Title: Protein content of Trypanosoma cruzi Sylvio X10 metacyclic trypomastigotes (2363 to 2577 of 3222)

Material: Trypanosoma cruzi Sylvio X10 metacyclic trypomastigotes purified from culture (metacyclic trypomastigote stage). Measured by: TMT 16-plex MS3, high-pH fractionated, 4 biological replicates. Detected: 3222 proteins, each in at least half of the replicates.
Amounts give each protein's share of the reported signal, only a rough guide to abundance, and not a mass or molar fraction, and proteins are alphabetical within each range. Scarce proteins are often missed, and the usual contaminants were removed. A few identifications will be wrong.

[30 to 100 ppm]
- Putative 40S ribosomal protein S33 (C3747_105g771c)
- Calmodulin (C3747_10g289)
- Uncharacterized protein (C3747_116g5)
- Cytochrome b5 domain-containing protein 1 (C3747_117g84)
- Miltefosine transporter beta subunit (C3747_12g29)
- Uncharacterized protein (C3747_130g53)
- Uncharacterized protein (C3747_136g569c)
- C3H1-type domain-containing protein (C3747_147g82)
- Conserved oligomeric Golgi complex subunit 8 (C3747_147g87)
- Uncharacterized protein (C3747_148g107)
- Uncharacterized protein (C3747_14g97)
- Putative rac serine-threonine kinase (C3747_175g45)
- Serine/threonine-protein phosphatase 4 regulatory subunit 1 (C3747_18g155)
- Putative btb/poz domain containing protein (C3747_18g194)
- Putative cation-transporting ATPase (C3747_199g4)
- Mitochondrial RNA binding protein (C3747_19g75)
- Dynein light chain roadblock (C3747_1g174c)
- Uncharacterized protein (C3747_1g372)
- Frag1/DRAM/Sfk1 family (C3747_1g478)
- Uncharacterized protein (C3747_20g261c)
- Putative lectin (C3747_250g52)
- SBDS-like protein (C3747_25g173)
- Putative ABC transporter (C3747_264g14)
- Uncharacterized protein (C3747_272g3)
- Aldehyde dehydrogenase (C3747_28g227)
- DNA topoisomerase 2 (C3747_299g10)
- Putative guanine-nucleotide-exchange-factor (C3747_299g11)
- TPR protein (C3747_29g206)
- Putative Unc104-like kinesin (C3747_29g255)
- UDP-GlcNAc:polypeptide N-acetylglucosaminyltransferase (C3747_32g174)
- tRNA (adenine(58)-N(1))-methyltransferase non-catalytic subunit TRM6 (C3747_33g123)
- Uncharacterized protein (C3747_33g216)
- Enkurin domain-containing protein (C3747_34g67)
- Putative ATP-dependent RNA helicase (C3747_37g173)
- E2 ubiquitin-conjugating enzyme (C3747_55g120)
- Uncharacterized protein (C3747_60g73)
- Nucleolar pre-ribosomal-associated protein 1 C-terminal domain-containing protein (C3747_69g153)
- Putative replication factor C, subunit 3 (C3747_71g117)
- Putative ribosomal protein L24 (C3747_73g316c)
- Putative cdc2-related kinase 1 (C3747_7g360)
- Uncharacterized protein (C3747_87g71)
- very-long-chain (3R)-3-hydroxyacyl-CoA dehydratase (C4B63_113g65)
- Putative acyl-CoA binding protein (C4B63_122g18)
- Uncharacterized protein (C4B63_12g306)
- Uncharacterized protein (C4B63_13g143)
- Leucine carboxyl methyltransferase 1 (C4B63_13g166)
- Putative iron-sulfur cluster assembly protein (C4B63_13g1708c)
- Flagellar associated protein (C4B63_13g250)
- Survival motor neuron Tudor domain-containing protein (C4B63_148g29)
- Uncharacterized protein (C4B63_14g222)
- Small G-protein (C4B63_14g26)
- STAS domain-containing protein (C4B63_16g161)
- Putative inositol 1,4,5-trisphosphate receptor (C4B63_16g293)
- MYCBP-associated protein (C4B63_16g329)
- Putative small GTP-binding protein RAB6 (C4B63_173g8)
- PPM-type phosphatase domain-containing protein (C4B63_17g249)
- Kinase binding protein CGI-121 (C4B63_187g30)
- Uncharacterized protein (C4B63_188g41)
- Putative peroxin 12 (C4B63_189g31)
- Dynein heavy chain (C4B63_18g172)
- B box-type domain-containing protein (C4B63_18g347)
- Ribokinase (C4B63_19g198)
- EXPERA domain-containing protein (C4B63_19g28)
- Uncharacterized protein (C4B63_1g44)
- Bromo domain-containing protein (C4B63_1g51)
- Uncharacterized protein (C4B63_206g123c)
- ZC3H15/TMA46 family C-terminal domain-containing protein (C4B63_21g87)
- Putative actin interacting protein-like protein (C4B63_221g25)
- Uncharacterized protein (C4B63_23g72)
- Uncharacterized protein (C4B63_25g232)
- Pre-mRNA-splicing factor 38 C-terminal domain-containing protein (C4B63_267g12)
- SET domain-containing protein (C4B63_28g67)
- Sperm-tail PG-rich repeat (C4B63_2g150)
- Present in the outer mitochondrial membrane proteome 6 (C4B63_2g209)
- RRM domain-containing protein (C4B63_2g393)
- Structural maintenance of chromosomes protein (C4B63_2g729)
- Replication factor A protein 3 (C4B63_2g740)
- Uncharacterized protein (C4B63_304g12)
- t-SNARE coiled-coil homology domain-containing protein (C4B63_30g225)
- Polymerase nucleotidyl transferase domain-containing protein (C4B63_38g158)
- SAC3/GANP/THP3 conserved domain-containing protein (C4B63_41g136)
- Bromo domain-containing protein (C4B63_41g240)
- Uncharacterized protein (C4B63_47g87)
- WW domain-containing protein (C4B63_48g25)
- glutathione-specific gamma-glutamylcyclotransferase (C4B63_49g136)
- Uncharacterized protein (C4B63_4g229)
- Coatomer subunit zeta (C4B63_54g172)
- Putative retrotransposon hot spot (RHS) protein (C4B63_54g186)
- Uncharacterized protein (C4B63_54g50)
- Amidase domain-containing protein (C4B63_55g66)
- ATP pyrophosphate-lyase (C4B63_58g51)
- Putative FG-GAP repeat protein (C4B63_61g24)
- Uncharacterized protein (C4B63_7g147)
- Non-specific serine/threonine protein kinase (C4B63_7g397)
- FYVE-type domain-containing protein (C4B63_80g30)
- Chaperonin HSP60, mitochondrial (C4B63_81g106)
- Putative formin homology 2 (FH2) domain protein (C4B63_87g26)
- DNA helicase (C4B63_8g472)
- Variant surface glycoprotein (C4B63_9g253)
- Putative cysteine peptidase, Clan CA, family C51 (C4B63_9g335)
- Present in the outer mitochondrial membrane proteome 22 (C4B63_9g377)
- Pre-mRNA-splicing factor 38 (ECC02_000657)
- EF-hand domain-containing protein (ECC02_000833)
- Cystathione gamma lyase (ECC02_001381)
- V-type proton ATPase subunit H (ECC02_002101)
- 3-oxo-5-alpha-steroid (ECC02_002246)
- TATA-binding protein interacting (TIP20) domain-containing protein (ECC02_002376)
- Uncharacterized protein (ECC02_003199)
- Mitochondrial DNA polymerase I protein B (ECC02_004300)
- Uncharacterized protein (ECC02_005982)
- arginine--tRNA ligase (ECC02_007511)
- RNA polymerases N / 8 kDa subunit (ECC02_009347)
- Ras-related protein Rab-21 (ECC02_009877)
- Peptidase M20 dimerisation domain-containing protein (ECC02_011623)
- Glyceraldehyde 3-phosphate dehydrogenase NAD(P) binding domain-containing protein (ECC02_012267)
- Ubiquitin hydrolase (M4H1Y0)
- Dynein intermediate chain, putative (MOQ_000389)
- SEC7 domain-containing protein (MOQ_000453)
- Protein kinase domain-containing protein (MOQ_001339)
- Dynein heavy chain, putative (MOQ_002315)
- PRP8 protein (MOQ_004387)
- Kinesin, putative (MOQ_004735)
- leucine--tRNA ligase (MOQ_006563)
- Amidase domain-containing protein (MOQ_010232)
- Uncharacterized protein (Tc00.1047053476733.10)
- 60S ribosomal protein L30, putative (Tc00.1047053503453.30)
- GRIP domain-containing protein (Tc00.1047053504157.70)
- BILBO1 N-terminal domain-containing protein (Tc00.1047053504163.80)
- COX assembly mitochondrial protein (Tc00.1047053504797.20)
- Rho termination factor N-terminal domain-containing protein (Tc00.1047053505163.60)
- ESCRT-II complex subunit VPS22 (Tc00.1047053506263.40)
- Uncharacterized protein (Tc00.1047053506337.150)
- Uncharacterized protein (Tc00.1047053506475.130)
- Uncharacterized protein (Tc00.1047053506559.20)
- Cytochrome c oxidase assembly factor, putative (Tc00.1047053506649.50)
- Guanine nucleotide-binding protein subunit beta-like protein (Tc00.1047053506727.80)
- Uncharacterized protein (Tc00.1047053506789.340)
- Uncharacterized protein (Tc00.1047053507023.80)
- non-specific serine/threonine protein kinase (Tc00.1047053507541.30)
- Enoyl-CoA hydratase/Enoyl-CoA isomerase/3-hydroxyacyl-CoA dehydrogenase, putative (Tc00.1047053507547.40)
- Mitochondrial ribosomal protein L3, putative (Tc00.1047053507795.100)
- Retrotransposon hot spot (RHS) protein, putative (Tc00.1047053507843.10)
- Squalene synthase (Tc00.1047053507897.20)
- Glutaminyl-tRNA synthetase, putative (Tc00.1047053507915.5)
- Succinate dehydrogenase flavoprotein subunit (Tc00.1047053507951.160)
- PH domain-containing protein (Tc00.1047053507991.40)
- Uncharacterized protein (Tc00.1047053508153.454)
- Cytochrome c oxidase assembly protein PET191 (Tc00.1047053508257.204)
- Uncharacterized protein (Tc00.1047053508503.100)
- Uncharacterized protein (Tc00.1047053508879.120)
- Actin-related protein 2, putative (Tc00.1047053508899.110)
- 69 kDa paraflagellar rod protein, putative (Tc00.1047053508961.79)
- Trichohyalin-plectin-homology domain-containing protein (Tc00.1047053509683.20)
- 60S ribosomal protein L29 (Tc00.1047053509749.33)
- Nucleoporin (Tc00.1047053509791.160)
- R27-2 protein, putative (Tc00.1047053510247.10)
- Uncharacterized protein (Tc00.1047053510301.30)
- Uncharacterized protein (Tc00.1047053510431.20)
- Vacuolar transporter chaperone, putative (Tc00.1047053511249.44)
- NFACT RNA-binding domain-containing protein (Tc00.1047053511507.100)
- Sm protein G (Tc00.1047053511725.174)
- Uncharacterized protein (Tc00.1047053511727.50)
- Uncharacterized protein (Tc00.1047053511807.50)
- mitogen-activated protein kinase kinase (TCDM_00262)
- Cilia- and flagella-associated protein 58 central coiled coil domain-containing protein (TCDM_00414)
- E3 ubiquitin-protein ligase listerin (TCDM_00877)
- Uncharacterized protein (TCDM_01262)
- 60S ribosomal export protein NMD3 (TCDM_01290)
- Calpain-like cysteine peptidase (TCDM_01392)
- Uncharacterized protein (TCDM_01765)
- Exosome-associated protein 3 (TCDM_01881)
- Uncharacterized protein (TCDM_02010)
- Uncharacterized protein (TCDM_02056)
- Dolichyl-P-Man:GDP-ManGlcNAc2-PP-dolichyl beta-1,4-mannosyltransferase (TCDM_02399)
- Uncharacterized protein (TCDM_02478)
- Guanine nucleotide-binding protein subunit beta-like protein (TCDM_03199)
- Uncharacterized protein (TCDM_03952)
- Gamma-soluble NSF attachment protein (TCDM_04074)
- SB domain-containing protein (TCDM_04417)
- Phosphoglycerate kinase (TCDM_04469)
- Uncharacterized protein (TCDM_04591)
- Uncharacterized protein (TCDM_04673)
- Cilia- and flagella-associated protein 300 (TCDM_04832)
- Uncharacterized protein (TCDM_05212)
- Uncharacterized protein (TCDM_05268)
- ethanolamine-phosphate cytidylyltransferase (TCDM_05278)
- Uncharacterized protein (TCDM_05474)
- PDEase domain-containing protein (TCDM_05529)
- Uncharacterized protein (TCDM_05642)
- Dynein regulatory complex protein 1/2 N-terminal domain-containing protein (TCDM_05949)
- Uncharacterized protein (TCDM_06211)
- Leucine-rich repeat protein (LRRP) (TCDM_06415)
- Trans-sialidase (TCDM_06430)
- Uncharacterized protein (TCDM_06535)
- Uncharacterized protein (TCDM_06903)
- Uncharacterized protein (TCDM_06910)
- MSP domain-containing protein (TCDM_07033)
- PFU domain-containing protein (TCDM_07237)
- Nicastrin (TCDM_07300)
- Uncharacterized protein (TCDM_07523)
- non-specific serine/threonine protein kinase (TCDM_07765)
- Thioredoxin (TCDM_07787)
- BRCT domain-containing protein (TCDM_08492)
- HMG box domain-containing protein (TCDM_08994)
- Uncharacterized protein (TCDM_09507)
- CorA-like Mg2+ transporter protein (TCDM_10813)
- Uncharacterized protein (TCDM_11208)
- Cilia- and flagella-associated protein 58 central coiled coil domain-containing protein (TCDM_12448)
- Retrotransposon hot spot (RHS) protein (TCDM_13461)
- Transcription initiation protein (TCDM_13796)
- Uncharacterized protein (TCDM_14168)
- COX assembly mitochondrial protein (TCDM_14188)
- Dpy-30 motif containing protein (TCDM_14213)
- Dynein light chain (TCDM_14454)
- Kinetoplast DNA-associated protein (TCDM_14502)